## Streptomyces albus SSHG_02871 Uncharacterized protein

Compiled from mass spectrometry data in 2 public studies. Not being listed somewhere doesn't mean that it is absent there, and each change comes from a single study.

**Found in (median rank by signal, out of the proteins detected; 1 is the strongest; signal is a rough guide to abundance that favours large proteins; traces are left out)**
* cultured cells; #520 of 1800 (2 studies, 380 to 660)

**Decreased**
* Streptomyces albus cells | engineered strain QD31 vs control strain | 2.7× (n=3)
* Streptomyces albus cultures grown in test tubes for 1 day | 3 copies of CYP119 vs control strain without CYP119 | 1.7× (n=6)